# MON1B – Vacuolar fusion protein MON1 homolog B, Homo sapiens [Q7L1V2]

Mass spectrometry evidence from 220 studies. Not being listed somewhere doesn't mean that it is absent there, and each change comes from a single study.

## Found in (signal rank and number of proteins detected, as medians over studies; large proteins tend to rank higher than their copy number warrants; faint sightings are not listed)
* MO3.13 cells | no. 1000 of 1700 (1 study)
* prostate tumor orthograft (Homo sapiens with Mus musculus) | no. 1400 of 3000 (1 study)
* MDA-MB-231-LM2 cells | no. 2000 of 5600 (1 study)
* SK-BR-3 cells | no. 2000 of 5600 (1 study)
* JJN-3 cells | no. 2700 of 8400 (1 study)
* BT-20 cells | no. 2800 of 8100 (1 study)
* iPSC-derived macrophages | no. 3300 of 9100 (1 study)
* jejunal enteroids | no. 2800 of 6700 (1 study)
* OE33 cells | no. 2600 of 5500 (1 study)
* prostate cancer cells | no. 3500 of 9600 (1 study)
* colorectal cancer organoids | no. 2900 of 6400 (1 study)
* pelvis bone marrow | no. 2700 of 5500 (1 study)
* neutrophils | no. 2600 of 5000 (1 study)
* valve interstitial cells | no. 3300 of 7600 (1 study)
* MDA-MB-231 cells | no. 3300 of 7600 (2 studies, 1900 to 4800)
* jejunal mucosa | no. 3200 of 6400 (1 study)
* SW620 cells | no. 3400 of 7300 (2 studies, 3000 to 3900)
* blood neutrophils | no. 2600 of 4200 (4 studies, 810 to 3200)
* THP-1 cells | no. 2700 of 4400 (3 studies, 2400 to 3800)
* iPSC-derived dopaminergic neurons | no. 3800 of 8800 (1 study)
* NCI-H660 cells | no. 4000 of 9500 (1 study)
* cultured adipocytes | no. 3200 of 6000 (1 study)
* blood platelets | no. 2700 of 4100 (1 study)
* Ramos cells | no. 3400 of 6700 (2 studies, 2800 to 4100)
* organotypic epidermis | no. 3500 of 6700 (1 study)
* trophectoderm-like cells | no. 4000 of 8600 (1 study)
* cultured cancer cells | no. 3900 of 8300 (1 study)
* MDA-MB-468 cells | no. 3500 of 6700 (3 studies, 1700 to 3600)
* endothelial colony forming cells | no. 3900 of 8300 (1 study)
* KM12SM cells | no. 3600 of 6700 (1 study)
* MDA-MB-415 cells | no. 2800 of 4000 (1 study)
* NCI-H929 cells | no. 4000 of 8500 (1 study)
* T cells | no. 2900 of 4400 (1 study)
* U937 cells | no. 3600 of 6800 (2 studies, 3300 to 4000)
* vertebra bone marrow | no. 3300 of 5400 (1 study)
* HCT116 cells | no. 4700 of 11000 (1 study)
* peripheral blood mononuclear cells | no. 3700 of 6600 (1 study)
* tumor pericytes | no. 3400 of 5600 (1 study)
* A-498 cells | no. 3900 of 7400 (1 study)
* K562 cells | no. 3800 of 7000 (13 studies, middle half 3400 to 4700)
* K029A cells | no. 3700 of 6600 (1 study)
* NCI-H1568 cells | no. 3900 of 7200 (1 study)
* HL-60 cells | no. 3500 of 5600 (2 studies, 3300 to 3700)
* medulloblastoma | no. 4200 of 8200 (1 study)
* 1321N1 cells | no. 4900 of 11000 (1 study)
* CA1 region of hippocampus | no. 3400 of 5300 (1 study)
* lymphoma cell lines | no. 4500 of 9100 (1 study)
* Ewing sarcoma cells | no. 4000 of 7300 (1 study)
* medulloblastoma tumor | no. 4300 of 8300 (1 study)
* cultured breast cell line | no. 3900 of 6900 (1 study)
* jejunal enterocytes | no. 3700 of 6200 (1 study)
* sperm | no. 3900 of 6800 (2 studies, 3000 to 4800)
* retinal pigment epithelium | no. 4000 of 7100 (1 study)
* TEX cells | no. 3900 of 6800 (1 study)
* MelJuSo cells | no. 3900 of 6700 (1 study)
* MCF10A cells | no. 4200 of 7500 (2 studies, 2100 to 6300)
* iPSC-derived neurons | no. 4400 of 8100 (3 studies, 3000 to 4800)
* pelvis | no. 3600 of 5400 (1 study)
* patient-derived tumoroids | no. 4000 of 6600 (1 study)
* NCI-H2030 cells | no. 3900 of 6500 (2 studies, 3200 to 4700)
* H460 cells | no. 4000 of 6500 (1 study)
* KBM-7 cells | no. 4300 of 7500 (1 study)
* hippocampus | no. 3600 of 5300 (1 study)
* mesenchymal stem cells | no. 4300 of 7500 (1 study)
* mesangial cells | no. 4100 of 6800 (1 study)
* MIA PaCa-2 cells | no. 4000 of 6400 (2 studies, 3400 to 4500)
* NALM-6 cells | no. 4400 of 8100 (1 study)
* U1 cells (Homo sapiens with Human immunodeficiency virus 1) | no. 4000 of 6400 (1 study)
* BT-474 cells | no. 3900 of 6100 (3 studies, 1700 to 5900)
* induced hepatocytes | no. 3800 of 5900 (1 study)
* 22Rv1 cells | no. 4200 of 7000 (2 studies)
* iPSC-derived endothelial cells | no. 4100 of 6700 (1 study)
* PSN1 cells | no. 4800 of 8900 (1 study)
* melanoma | no. 4400 of 7400 (2 studies, 4300 to 4400)
* Jurkat cells | no. 4400 of 7500 (6 studies, 2600 to 5500)
* A549 cells (Homo sapiens with Influenza A virus) | no. 4800 of 8800 (2 studies, 4200 to 5400)
* LS180 cells | no. 5300 of 11000 (1 study)
* intestinal epithelial cell monolayers | no. 3800 of 5500 (1 study)
* H1299 cells | no. 4400 of 7500 (2 studies, 3600 to 5300)
* breast tumor | no. 4200 of 6700 (1 study)
* SW480 cells | no. 4500 of 7900 (3 studies, 3900 to 6100)
* monocyte-derived macrophages | no. 3900 of 5700 (3 studies, 2700 to 4000)
* intestinal organoid monolayers (Homo sapiens with microbial community) | no. 4100 of 6300 (1 study)
* EBC-1 cells | no. 4300 of 7100 (1 study)
* HMy2.C1R cells | no. 4600 of 7700 (1 study)
* choroid plexus organoids | no. 4100 of 6300 (1 study)
* glioma stem cells | no. 4400 of 7000 (1 study)
* foreskin fibroblasts | no. 4400 of 7200 (1 study)
* HEK293 cells | no. 4800 of 8700 (5 studies, 4400 to 6200)
* enteroids | no. 4200 of 6300 (1 study)
* synovial membrane | no. 4400 of 7000 (1 study)
* vertebra | no. 4000 of 5700 (1 study)
* microglia | no. 4500 of 7200 (1 study)
* LNCaP cells | no. 5000 of 8800 (1 study)
* HT-1080 cells | no. 5000 of 8900 (1 study)
* MEL202 R625G-DEG cells | no. 4700 of 7900 (1 study)
* RC-K8 cells | no. 4700 of 7800 (1 study)
* OECM-1 cells | no. 4300 of 6700 (1 study)
* T24 cells | no. 4700 of 7700 (2 studies, 3200 to 6100)
* MCF-7 cells | no. 4600 of 7500 (10 studies, middle half 4100 to 4800)
* LP-1 cells | no. 4800 of 8100 (1 study)
* WM239A cells | no. 4500 of 7200 (1 study)
* iPSC-derived microglia | no. 4400 of 6700 (2 studies, 4300 to 4500)
* PEO1 cells | no. 4300 of 6300 (1 study)
* iPSC-derived retinal pigment epithelium | no. 4700 of 7600 (1 study)
* MV4-11 cells | no. 4900 of 8400 (2 studies, 4200 to 5700)
* RKO cells | no. 4600 of 7300 (3 studies, 4500 to 4600)
* KM12C cells | no. 4500 of 6800 (1 study)
* U-87 MG cells | no. 4800 of 7900 (2 studies, 4300 to 5300)
* lung | no. 5400 of 9800 (2 studies, 4600 to 6200)
* prefrontal cortex | no. 5000 of 8500 (1 study)
* BLM cells | no. 4800 of 7700 (1 study)
* N/TERT-1 keratinocytes | no. 4600 of 6900 (1 study)
* proximal tubular epithelial cells | no. 4400 of 6400 (1 study)
* Merkel cell carcinoma xenograft tumor (Homo sapiens with Mus musculus) | no. 5700 of 11000 (1 study)
* GSC456 glioblastoma stem cells | no. 4600 of 7000 (1 study)
* GAMG cells | no. 4600 of 7000 (2 studies, 4500 to 4800)
* hepatic stellate cells | no. 4500 of 6400 (1 study)
* HAP1 cells | no. 4700 of 7100 (4 studies, 3900 to 6200)
* HEK293T cells | no. 5100 of 8100 (4 studies, 4500 to 6000)
* skin organoid epidermis | no. 4700 of 7100 (1 study)
* OPM-2 cells | no. 5100 of 8100 (1 study)
* cerebral organoids | no. 5000 of 7800 (1 study)
* SK-MEL-2 cells | no. 5100 of 8000 (1 study)
* exocrine pancreas | no. 4700 of 6700 (1 study)
* liver sinusoidal endothelial cells | no. 4700 of 6800 (1 study)
* thoracic aorta | no. 4700 of 6800 (1 study)
* induced pluripotent stem cells | no. 5100 of 8000 (4 studies, 3500 to 6600)
* OVCAR-3 cells | no. 4900 of 7300 (1 study)
* PANC-1 cells | no. 5300 of 8500 (2 studies, 5100 to 5500)
* pancreatic cancer cells | no. 4800 of 7000 (2 studies, 4400 to 5300)
* BT-549 cells | no. 4900 of 7200 (2 studies, 4800 to 5000)
* LS1034 cells | no. 5100 of 7900 (1 study)
* fibroblasts | no. 5000 of 7600 (1 study)
* NCI-H1975 cells | no. 5200 of 7900 (1 study)
* A549 cells | no. 5100 of 7700 (8 studies, middle half 4500 to 5500)
* blood outgrowth endothelial cells | no. 5300 of 8300 (1 study)
* pancreatic islets | no. 4800 of 6900 (1 study)
* SK-MEL-28 cells | no. 6100 of 11000 (1 study)
* leukemic stem/progenitor cells | no. 5200 of 7800 (1 study)
* head and neck squamous cell carcinoma tumor | no. 5600 of 9200 (1 study)
* OV231 cells | no. 5000 of 7200 (1 study)
* hTERT RPE-1 cells | no. 5000 of 7100 (1 study)
* T-REx-293 cells | no. 5600 of 8900 (1 study)
* SH-SY5Y cells | no. 5600 of 9000 (4 studies, 5000 to 6300)
* OV81.2 cells | no. 5000 of 7200 (1 study)
* HepG2 cells | no. 5400 of 8200 (5 studies, 2400 to 6100)
* Calu-3 cells (Homo sapiens with Severe acute respiratory syndrome coronavirus 2) | no. 5100 of 7400 (3 studies, 5000 to 5200)
* SU.86.86 cells | no. 5300 of 7900 (1 study)
* Calu-3 cells | no. 5100 of 7400 (2 studies, 5000 to 5300)
* PC-3 cells | no. 5500 of 8300 (2 studies, 4800 to 6100)
* MCF7 and T47D cells | no. 5200 of 7400 (1 study)
* HaCaT cells | no. 5700 of 9000 (2 studies, 5500 to 6000)
* kidney endothelial cells | no. 5600 of 8500 (1 study)
* brain endothelial cells | no. 5600 of 8500 (1 study)
* iPSC-derived neural cells | no. 5500 of 8300 (1 study)
* lung endothelial cells | no. 5600 of 8500 (1 study)
* A431 cells | no. 5400 of 7900 (1 study)
* Huh7 cells | no. 5800 of 9000 (4 studies, 4200 to 6000)
* iPSC-derived cardiomyocytes | no. 6400 of 11000 (1 study)
* liver endothelial cells | no. 5700 of 8400 (1 study)
* U2OS cells | no. 5800 of 8700 (1 study)
* SK-MEL-147 cells | no. 5600 of 8000 (1 study)
* COR-L24 cells | no. 5800 of 8500 (1 study)
* MAST109 cells | no. 5900 of 8700 (1 study)
* cardiac endothelial cells | no. 5800 of 8400 (1 study)
* SW1463 cells | no. 5900 of 8600 (1 study)
* D283 Med cells | no. 6400 of 9600 (1 study)
* kidney tubular epithelial cells | no. 6400 of 9200 (1 study)
* embryoid bodies | no. 6600 of 9500 (1 study)

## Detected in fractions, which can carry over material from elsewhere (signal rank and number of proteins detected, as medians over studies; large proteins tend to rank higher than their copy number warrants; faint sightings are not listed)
* HEK293T cells, lysosomes | no. 480 of 2700 (1 study)
* K562 cells, lysosomes | no. 940 of 3700 (1 study)
* A549 cells, late endosomes (Homo sapiens with Influenza A virus) | no. 1500 of 7200 (1 study)

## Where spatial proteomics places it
* plasma membrane | MRC-5 cells
* lysosome | HEK293 cells
* Golgi apparatus | CFBE41o- cells

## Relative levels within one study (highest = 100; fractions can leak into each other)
* pleura cancer cell lines 100, kidney cancer cell lines 72, thyroid cancer cells 65, central nervous system cancer cell lines 63, down to soft tissue cancer cell lines 37
* SUM149PT cells 100, BT-20 cells 100, MCF7 cells 81, T47D cells 67, down to MDA-MB-157 cells 50
* fractions of MDA-MB-231 cells: large extracellular vesicles 100, small extracellular vesicles 14, blebbisomes 4, motile vesicles 4

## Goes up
* neoplastic parenchyma vs histologically healthy acinar parenchyma [microdissected parenchymal regions of pancreas from pancreatic ductal adenocarcinoma patients]: 3.1-fold (n=9)
* auxin-induced UPF1 depletion (24 h) vs DMSO [human HCT116 cells with auxin-inducible degron-tagged UPF1]: 1.5-fold (n=4)
* MFN2 knockout vs wild type [human HEK293 cells]: 1.6-fold (n=5)
* hypoxia (1% O2, 1 week) vs normoxia (21% O2) [human HEK293 wild-type cells]: 2.5-fold (n=3)
* day 4 vs day 0 of neuronal differentiation [H9 human embryonic stem cells differentiating into induced neurons by NGN2 induction]: 1.4-fold (n=2)
* day 6 vs day 0 of neuronal differentiation [H9 human embryonic stem cells differentiating into induced neurons by NGN2 induction]: 1.6-fold (n=2)
* day 8 vs day 0 of neuronal differentiation [H9 human embryonic stem cells differentiating into induced neurons by NGN2 induction]: 1.8-fold (n=2)
* day 10 vs day 0 of neuronal differentiation [H9 human embryonic stem cells differentiating into induced neurons by NGN2 induction]: 1.9-fold (n=2)
* day 12 vs day 0 of neuronal differentiation [H9 human embryonic stem cells differentiating into induced neurons by NGN2 induction]: 2.3-fold (n=2)
* MYLIP knockdown vs non-targeting control [lysosomes isolated by Lyso-IP from human K562 CRISPRi cells (total lysosomal extract)]: 1.4-fold (n=3)
* day 15 of differentiation vs day 0, wild type [human LUHMES cells differentiated towards neurons in culture]: 1.8-fold (n=3)
* long-term estrogen-deprived (LTED) vs parental, both serum-starved and unstimulated [human MCF7 breast cancer cells]: 2-fold (n=3)
* long-term estrogen-deprived (LTED) cells in their own estrogen-free medium vs parental cells in normal medium [human MCF7 breast cancer cells]: 2.1-fold (n=3)
* long-term estrogen deprivation vs parental regular medium [human MCF7 breast cancer cells]: 2.2-fold (n=3)
* 10 nM crenolanib plus 50 nM HPI-1 vs DMSO control [extracellular vesicles secreted by human MOLM-14 acute myeloid leukemia cells]: 1.3-fold (n=3)
* 5 uM brequinar (24 h) vs DMSO [human PaTu-8902 pancreatic cancer cells]: 1.4-fold (n=3)
* 500 nM brequinar (7 days) vs DMSO [human PaTu-8902 pancreatic cancer cells]: 1.5-fold (n=3)
* 5 uM brequinar (7 days) vs DMSO [human PaTu-8902 pancreatic cancer cells]: 1.8-fold (n=3)
* 10 µM TBBPA vs DMSO (8 days) [in vitro differentiated human SGBS adipocytes]: 1.7-fold (n=4)
* differentiation for 10 days vs undifferentiated, wild type [human SH-SY5Y neuroblastoma cells]: 2.2-fold (n=3)
* SW620 vs SW480 cells [human SW620 colorectal adenocarcinoma cells vs human SW480 colorectal adenocarcinoma cells]: 1.6-fold (n=3)
* temozolomide for 3 days vs untreated [human U251 glioblastoma cells under continuous temozolomide treatment]: 1.5-fold (n=5)
* temozolomide for 6 days vs untreated [human U251 glioblastoma cells under continuous temozolomide treatment]: 2-fold (n=5)

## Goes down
* ITM2B knockdown vs control [migrasomes purified from human 786-O renal carcinoma cells]: 1.9-fold (n=3)
* LYSET knockout vs wild type [lysosomes purified from human HEK293T cells]: 2-fold (n=3)
* Torin2 (24 h) vs DMSO [human HMC3 microglial cells]: 1.9-fold (n=3)
* iPSC 201B7 vs parental dermal fibroblasts [human induced pluripotent stem cells 201B7 vs human dermal fibroblasts HDF1388 in culture]: 1.9-fold (n=3)
* ATP6V1E1 knockdown vs non-targeting control [lysosomes isolated by Lyso-IP from human K562 CRISPRi cells (total lysosomal extract)]: 1.4-fold (n=3)

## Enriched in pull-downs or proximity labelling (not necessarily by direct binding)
* TurboID-TMEM192 vs cytosolic TurboID-NES, both after starvation and replenishment [streptavidin pull-downs of biotinylated proteins from human Flp-In T-REx 293 cells expressing TurboID fusions]: quantified only in TMEM192 replenished (n=3)
* TMEM192-3xHA vs TMEM192-2xFLAG IP, in parental cells [lysosome immunoprecipitations from human 293T cells expressing tagged TMEM192]: 19-fold (n=4)
* TMEM192-3xHA vs TMEM192-2xFLAG IP, in TECPR2 mutant cells [lysosome immunoprecipitations from human 293T cells expressing tagged TMEM192]: 15-fold (n=4)

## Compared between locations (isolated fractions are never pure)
* late vs early endosomes, infected without amphotericin B [Homo sapiens A549 cells]: 2.3-fold higher (n=3)
* nucleus vs cytosol, resting cells [Homo sapiens CD4+ T cells]: 2.8-fold lower (n=3)
* membrane/organelle fraction vs cytosol, resting cells [Homo sapiens CD4+ T cells]: 2.2-fold lower (n=3)

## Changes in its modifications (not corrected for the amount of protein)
* S59 phosphorylation (Q7L1V2): monkeypox virus infection (24 h) vs mock [human foreskin fibroblast HFF-1 cells]: 1.7-fold higher (n=5)
* S59 phosphorylation (Q7L1V2): cisplatin for 24 h vs untreated, V5 control cells [human OVCAR5 ovarian cancer cells]: 2.5-fold higher (n=4)
* S59 phosphorylation (Q7L1V2): cisplatin for 24 h vs untreated, V5-CT45 cells [human OVCAR5 ovarian cancer cells]: 3.1-fold higher (n=4)
* S61 phosphorylation (Q7L1V2): CRP-XL (10 µg/ml, 5 min) vs resting [washed blood platelets from healthy adult volunteers]: 1.6-fold lower (n=5)
* S61 phosphorylation (Q7L1V2): MRTX1257 (24 h) vs DMSO [human MIA PaCa-2 pancreatic cancer cells]: 1.4-fold higher (n=4)
* S61 phosphorylation (Q7L1V2): cisplatin for 24 h vs untreated, V5-CT45 cells [human OVCAR5 ovarian cancer cells]: 2-fold higher (n=4)
* S61 phosphorylation (Q7L1V2): DYRK1B-SFB overexpression (doxycycline, 36 h) vs DYRK1B control line [human RPE1 epithelial cells]: 1.3-fold lower (n=2)
* S61 phosphorylation (Q7L1V2): 2 µM rosiglitazone vs solvent control [differentiated human SGBS adipocytes at day 12]: 1.7-fold higher (n=4)
* S61 phosphorylation (Q7L1V2): ETC-159 (56 h) vs vehicle [orthotopic xenograft tumours of human HPAF-II pancreatic cancer cells in NSG mice]: 2.2-fold higher (n=5)